**GDI1 Rab GDP dissociation inhibitor in Oryctolagus cuniculus**

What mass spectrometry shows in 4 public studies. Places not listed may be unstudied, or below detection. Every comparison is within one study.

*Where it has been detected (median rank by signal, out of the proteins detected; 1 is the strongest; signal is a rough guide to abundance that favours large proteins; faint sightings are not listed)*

seminal plasma  rank 97 of 460 (1 study)
heart left ventricle  rank 430 of 4300 (1 study)
liver  rank 790 of 1100 (1 study)
liver (Oryctolagus cuniculus with Rabbit haemorrhagic disease virus)  rank 820 of 1200 (1 study)

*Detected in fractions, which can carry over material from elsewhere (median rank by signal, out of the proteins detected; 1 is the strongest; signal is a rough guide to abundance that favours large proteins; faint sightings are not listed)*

brain, extracellular vesicles  rank 50 of 1600 (1 study)